PML (PML nuclear body scaffold) in Macaca fascicularis

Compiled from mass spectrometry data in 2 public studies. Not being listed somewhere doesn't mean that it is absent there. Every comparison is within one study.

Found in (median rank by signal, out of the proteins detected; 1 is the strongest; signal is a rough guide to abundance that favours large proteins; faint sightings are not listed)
liver — #1700 of 4300 (1 study)
spinal cord — #2900 of 5200 (1 study)
cerebral cortex — #3000 of 5300 (1 study)